# XPNPEP2, Xaa-Pro aminopeptidase 2 in Sus scrofa

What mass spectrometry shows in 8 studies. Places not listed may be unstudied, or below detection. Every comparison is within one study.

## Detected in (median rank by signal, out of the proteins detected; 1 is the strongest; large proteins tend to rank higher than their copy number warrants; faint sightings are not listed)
  kidney — #160 of 3300 (1 study)
  ileal contents — #98 of 270 (1 study)
  feces (microbial community with Sus scrofa domesticus) — #110 of 160 (1 study)
  proximal colon — #650 of 3500 (1 study)
  jejunum — #1000 of 3500 (1 study)
  ileum — #1200 of 3300 (1 study)
  lung — #1700 of 6100 (1 study)
  cecum — #1300 of 3500 (1 study)
  lung — #1700 of 4600 (1 study)
  lung lower lobe — #1500 of 3200 (1 study)
  lung upper lobe — #1400 of 2900 (1 study)
  airway leukocytes — #1500 of 2400 (1 study)